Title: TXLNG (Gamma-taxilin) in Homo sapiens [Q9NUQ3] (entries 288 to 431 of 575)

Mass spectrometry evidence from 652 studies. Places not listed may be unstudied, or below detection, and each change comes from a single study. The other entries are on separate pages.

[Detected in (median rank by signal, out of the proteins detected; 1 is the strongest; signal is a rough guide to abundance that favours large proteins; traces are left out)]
  MEG-01 cells [#3500 of 7400 (1 study)]
  breast [#3100 of 5900 (1 study)]
  T24 cells [#3600 of 7700 (2 studies, 3500 to 3700)]
  ARPE-19 cells [#3700 of 8300 (1 study)]
  OVCAR-3 cells [#3900 of 8700 (2 studies, 2900 to 4800)]
  TT cells [#3800 of 8100 (1 study)]
  CaOV3 cells [#3000 of 5000 (1 study)]
  SaOS-2 cells [#3500 of 7000 (1 study)]
  RPE1 cells [#3000 of 5100 (2 studies, 2900 to 3100)]
  SiHa cells (Homo sapiens with Human papillomavirus type 16) [#2600 of 3900 (1 study)]
  Burkitt lymphoma tumor [#2900 of 4900 (1 study)]
  lung [#2900 of 4700 (1 study)]
  iPSC-derived astrocytes (Homo sapiens with JC polyomavirus) [#3700 of 7600 (1 study)]
  RCC4 cells [#3400 of 6300 (1 study)]
  H441 cells [#3700 of 7700 (2 studies, 3000 to 4500)]
  prostate cancer cells [#4200 of 9600 (1 study)]
  fibroblasts (Homo sapiens with human cytomegalovirus) [#3500 of 6600 (1 study)]
  synovial membrane [#3500 of 7000 (1 study)]
  A375R cells [#3200 of 5600 (1 study)]
  glioblastoma cells [#4000 of 8700 (2 studies, 2100 to 5800)]
  pancreatic neuroendocrine neoplasm [#3600 of 7000 (1 study)]
  limbal epithelial stem cells [#2800 of 4100 (1 study)]
  fibroblasts (Homo sapiens with Murine respirovirus) [#3700 of 7300 (1 study)]
  HFFF-TERT fibroblasts (Homo sapiens with Human betaherpesvirus 5) [#3600 of 7000 (2 studies, 3400 to 3900)]
  kidney tubular epithelial cells [#4200 of 9200 (1 study)]
  valve interstitial cells [#3800 of 7600 (1 study)]
  iPSC-derived myoblasts [#3300 of 5700 (1 study)]
  enteroids [#3500 of 6300 (1 study)]
  iPSC-derived dopaminergic neurons [#4100 of 8800 (1 study)]
  neural stem cells [#4100 of 8400 (2 studies, 3900 to 4200)]
  AML cells [#3500 of 6200 (2 studies, 3200 to 3700)]
  mesenchymal stem cells [#3700 of 6900 (2 studies, 3600 to 3700)]
  fibroblasts [#3800 of 7300 (3 studies, 3700 to 4300)]
  ML-2 cells [#3400 of 5800 (1 study)]
  LP-1 cells [#4000 of 8100 (1 study)]
  22Rv1 cells [#3300 of 5600 (6 studies, 2600 to 3900)]
  LX-2 cells [#3800 of 7300 (2 studies, 3700 to 3900)]
  osteoblasts [#3800 of 7100 (1 study)]
  U-87 MG cells [#4000 of 7900 (2 studies, 2900 to 5100)]
  HEK293A cells [#3000 of 4400 (1 study)]
  pericytes [#3600 of 6500 (1 study)]
  fibroblasts (Homo sapiens with Human betaherpesvirus 5) [#3800 of 6900 (1 study)]
  bronchial epithelial cells [#3400 of 5500 (1 study)]
  A673 cells [#3500 of 5900 (2 studies, 3100 to 3900)]
  bronchial epithelial cells (Homo sapiens with Severe acute respiratory syndrome coronavirus 2) [#3300 of 5400 (1 study)]
  choroid plexus organoids [#3600 of 6300 (1 study)]
  LNCaP cells [#4000 of 7700 (2 studies, 3600 to 4400)]
  iPSC-derived cardiac cells [#3800 of 6800 (1 study)]
  liver sinusoidal endothelial cells [#3800 of 6800 (1 study)]
  CD34+ hematopoietic stem/progenitor cells [#3800 of 7000 (1 study)]
  esophagus [#3600 of 5900 (2 studies, 3500 to 3600)]
  cancer-associated fibroblasts [#3800 of 6700 (2 studies, 2900 to 4700)]
  bladder cancer cell lines [#3200 of 4900 (1 study)]
  TIG-3 cells [#3800 of 6700 (1 study)]
  breast tumor [#3400 of 5400 (2 studies, 2400 to 4400)]
  HPAC cells [#3700 of 6100 (1 study)]
  HMC3 cells [#4200 of 8100 (2 studies, 3800 to 4600)]
  dermal microvascular endothelial cells [#3900 of 6700 (2 studies, 3300 to 4500)]
  NCI-H660 cells [#4600 of 9500 (1 study)]
  Capan-2 cells [#3300 of 4900 (1 study)]
  glioma stem cells [#4400 of 8500 (2 studies, 4100 to 4700)]
  A549-ACE2 cells (Homo sapiens with Severe acute respiratory syndrome-related coronavirus) [#3600 of 5700 (1 study)]
  SK-OV-3 cells [#3400 of 4900 (1 study)]
  OV231 cells [#4100 of 7200 (1 study)]
  PNT1A cells [#3500 of 5300 (1 study)]
  NCI-H2030 cells [#3600 of 5600 (2 studies, 3400 to 3900)]
  kidney tubules [#3400 of 5000 (1 study)]
  QBI-293 cells [#4100 of 7000 (1 study)]
  A549 cells (Homo sapiens with Influenza B virus) [#3600 of 5300 (1 study)]
  tonsil [#3500 of 5000 (1 study)]
  iPSC-derived neurons [#4300 of 7500 (4 studies, 2800 to 4500)]
  iPSC-derived microglia [#4000 of 6500 (1 study)]
  bronchial epithelial cells (Homo sapiens with Severe acute respiratory syndrome-related coronavirus) [#3600 of 5400 (1 study)]
  dermal fibroblasts [#4000 of 6700 (2 studies, 2200 to 5900)]
  CD4+CCR6+ T cells [#3500 of 5000 (1 study)]
  pancreatic islets [#3800 of 5800 (2 studies, 3100 to 4400)]
  liver spheroids [#3800 of 5900 (1 study)]
  colorectal tumor [#4500 of 8000 (2 studies, 3700 to 5300)]
  HUVEC [#4400 of 7900 (2 studies, 4400 to 4500)]
  lentoid bodies [#4700 of 8700 (1 study)]
  cortical organoids [#3800 of 5400 (2 studies, 3400 to 4200)]
  THP-1 macrophages [#4300 of 7100 (1 study)]
  LPS141 cells [#4700 of 8200 (1 study)]
  IMR-90 cells [#4500 of 7500 (1 study)]
  AC16 cells [#4200 of 6500 (2 studies, 4100 to 4200)]
  THP-1 macrophages (Homo sapiens with Vaccinia virus) [#4400 of 7200 (1 study)]
  ovarian tumor [#4400 of 7300 (3 studies, 2400 to 4800)]
  granulosa cells [#3900 of 5700 (1 study)]
  colon organoids [#4500 of 7500 (1 study)]
  prefrontal cortex [#4900 of 8500 (1 study)]
  CD4+ T cells [#4700 of 7700 (2 studies, 4100 to 5200)]
  hepatic stellate cells [#4200 of 6400 (1 study)]
  EA.hy926 cells [#4700 of 7900 (2 studies, 4300 to 5200)]
  leukemic stem/progenitor cells [#4700 of 7800 (1 study)]
  HUVEC-CS cells [#4100 of 5900 (1 study)]
  cholangiocytes [#4600 of 7500 (1 study)]
  endothelial colony forming cells [#4900 of 8300 (1 study)]
  exocrine pancreas [#4400 of 6700 (1 study)]
  HFFF2 cells (Homo sapiens with Human betaherpesvirus 5) [#4500 of 6800 (1 study)]
  mobilized peripheral blood CD34+ cells [#5000 of 8300 (1 study)]
  AsPC-1 cells [#4500 of 6700 (1 study)]
  jejunal enteroids [#4500 of 6700 (1 study)]
  HFFF2 cells [#4600 of 6700 (1 study)]
  EBC-1 cells [#4800 of 7100 (1 study)]
  WM239A cells [#4800 of 7200 (1 study)]
  head and neck squamous cell carcinoma tumor [#5700 of 9200 (1 study)]
  brain endothelial cells [#5900 of 8500 (1 study)]

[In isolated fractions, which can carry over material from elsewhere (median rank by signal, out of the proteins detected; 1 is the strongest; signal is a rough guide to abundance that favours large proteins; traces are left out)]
  culture medium, virions (Mason-Pfizer monkey virus with Homo sapiens) [#42 of 140 (1 study)]
  HEK293F cells, sucrose cushion pellet [#310 of 2000 (1 study)]
  K562 cells, NP-40-soluble fraction [#810 of 5400 (1 study)]
  Man-13 embryonic stem cells, culture medium [#570 of 2300 (1 study)]
  HEK293 cells, soluble fraction [#930 of 4200 (1 study)]
  LS1034 cells, culture medium [#1100 of 5700 (1 study)]
  Huh7 cells, cytoplasm [#1100 of 5700 (1 study)]
  fibroblasts, organelles (Homo sapiens with Murine respirovirus) [#1400 of 6700 (1 study)]
  fibroblasts, organelles [#1600 of 6700 (1 study)]
  HBEC34-KT cells, culture medium [#1500 of 5000 (1 study)]

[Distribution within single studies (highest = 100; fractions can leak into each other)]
  CAL-51 cells 100, T47D cells 85, SUM149PT cells 84, MCF7 cells 67, down to HCC1143 cells 53
  induced pluripotent stem cells 100, embryoid bodies 50, foreskin fibroblasts 28
  embryonic stem cells 100, embryoid bodies 58, foreskin fibroblasts 45
  embryonic stem cells 100, embryoid bodies 47, foreskin fibroblasts 38
  SET-2 cells 100, U-937 cells 96, RS4;11 cells 76, SD-1 cells 72, down to THP-1 cells 22
  A375 cells 100, SH-4 cells 83, SK-MEL-1 cells 42, RPMI-7951 cells 40, down to G-361 cells 35
  HEK293T cells 100, CAL-33 cells 71, Jurkat cells 60, SK-N-AS cells 39
  HEK293T cells 100, HCT116 cells 70, RPE1 cells 44, U2OS cells 31
  SNU-182 cells 100, PLC/PRF/5 cells 69, Huh7 cells 40, HLE cells 37, down to SNU-387 cells 17
  K562 cells 100, Jurkat cells 90, A431 cells 87, SK-MEL-147 cells 80, down to LPS141 cells 27
  MIA PaCa-2 cells 100, SW1990 cells 78, Panc 10.05 cells 55, PANC-1 cells 40, down to AsPC-1 cells 14
  SNU-182 cells 100, PLC/PRF/5 cells 69, PH5CM-LTb1 cells 58, PH5CH-LTm cells 53, down to SNU-387 cells 17
  ES-2 cells 100, IGROV1 cells 90, A2780 cells 88, JHOC-5 cells 84, down to KURAMOCHI cells 29
  fractions of HEK293T cells: whole 100, microsomes 93, REEP5-positive ER membrane vesicles 45

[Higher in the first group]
  EBV infection (2 days) vs uninfected [primary B cells isolated from human peripheral blood and cultured]: 2.4-fold (n=3)
  EBV infection (4 days) vs uninfected [primary B cells isolated from human peripheral blood and cultured]: 2.1-fold (n=3)
  EBV infection (7 days) vs uninfected [primary B cells isolated from human peripheral blood and cultured]: 1.8-fold (n=3)
  EBV infection (14 days) vs uninfected [primary B cells isolated from human peripheral blood and cultured]: 1.5-fold (n=3)
  TNFa-mix vs untreated [human Caco-2 cells]: 1.5-fold (n=6)
  SARS-CoV-2 infection (24 h) vs mock [human Calu-3 cells]: 1.4-fold (n=3)
  colorectal cancer tumor vs adjacent normal tissue [colon tissue from colorectal cancer patients]: 2.1-fold (n=45)
  rosiglitazone vs solvent control [adipocytes differentiated in culture from stromal vascular fraction cells of human subcutaneous adipose tissue]: 4.2-fold (n=7)
  iPSC 201B7 vs parental dermal fibroblasts [human induced pluripotent stem cells 201B7 vs human dermal fibroblasts HDF1388 in culture]: 5.9-fold (n=3)
  passage 0 vs day 17 of differentiation [human induced pluripotent stem cells differentiated into keratinocytes in culture]: 1.7-fold (n=5)
  chronic BRAF-inhibitor resistant vs parental, both DMSO-treated [human K029A melanoma cells]: 1.8-fold (n=3)
  pitavastatin plus GGPP vs pitavastatin alone, in BRAF-inhibitor resistant cells [human K029A melanoma cells]: 1.4-fold (n=3)
  large cell neuroendocrine carcinoma vs adenocarcinoma [early-stage non-small cell lung cancer tumours]: 1.4-fold (n=10)